**NEDD8-conjugating enzyme UBC12, putative (PF3D7_1245300) in Plasmodium falciparum**

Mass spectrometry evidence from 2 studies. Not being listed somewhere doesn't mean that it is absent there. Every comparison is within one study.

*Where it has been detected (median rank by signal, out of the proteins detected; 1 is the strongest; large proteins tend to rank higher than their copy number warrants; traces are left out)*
- asexual blood stage (Plasmodium falciparum with Homo sapiens) [#3100 of 5900 (1 study)]
- cultured cells [#2800 of 4100 (1 study)]

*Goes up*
- Plasmodium falciparum gametocytes in cultured human red blood cells; GD1 knockout vs wild type, day 5: 1.6× (n=5)